== PEP8 Carboxypeptidase Y-deficient protein 8, Saccharomyces cerevisiae ==

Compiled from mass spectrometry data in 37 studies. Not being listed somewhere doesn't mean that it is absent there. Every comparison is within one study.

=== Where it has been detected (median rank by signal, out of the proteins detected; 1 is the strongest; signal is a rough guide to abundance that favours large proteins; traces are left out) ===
  cultured cells; #2100 of 3800 (34 studies, middle half 1600 to 2500)

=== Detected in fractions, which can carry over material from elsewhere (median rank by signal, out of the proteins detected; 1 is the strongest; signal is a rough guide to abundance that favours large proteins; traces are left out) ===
  cultured cells, crude membranes; #730 of 3500 (1 study)

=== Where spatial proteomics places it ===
  endosome; yeast cells

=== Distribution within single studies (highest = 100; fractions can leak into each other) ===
  fractions of cultured cells: crude membranes 100, ER membranes, Rtn1 immunoisolation 53, whole 43, carbonate-washed membranes 34
  fractions of cultured cells: 24,000 g pellet 100, 12,000 g pellet 85, 78,000 g pellet 74, 6,000 g pellet 62, down to cytosol 13

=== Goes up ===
  wild-type Saccharomyces cerevisiae cells grown in SCD medium | tunicamycin (4 h) vs untreated | 2.9x (n=4)
  Saccharomyces cerevisiae cells | 37 °C for 60 min vs 25 °C, Hsf1-depleted Msn2/4-deleted cells | 3.3x (n=3)
  Saccharomyces cerevisiae cells | Hsf1 depletion with Msn2/Msn4 deletion vs wild type, at 37 °C for 60 min | 3.4x (n=3)
  whole-cell homogenate of Saccharomyces cerevisiae (strain SSY122) cells grown in SCD medium | 8 mM DTT (2 h) vs untreated | 1.5x (n=3)
  whole-cell homogenate of Saccharomyces cerevisiae (strain SSY122) cells grown in SCD medium | 2 ug/ml tunicamycin (3 h) vs untreated | 2.2x (n=3)

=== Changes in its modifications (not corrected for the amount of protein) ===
  S216 phosphorylation (P40335): Saccharomyces cerevisiae cells grown in synthetic dextrose complete medium | rapamycin for 1 h vs untreated, in npr1 deletion cells | 1.7x higher (n=3)
  S216 phosphorylation (P40335): Saccharomyces cerevisiae cells grown in SD medium | PKA inhibitor vs untreated, in exponential growth | 2.3x higher (n=3)
  S216 phosphorylation (P40335): Saccharomyces cerevisiae wild-type cells grown in synthetic dextrose complete medium | nitrogen starvation vs exponential growth, wild type | 2.4x higher (n=6)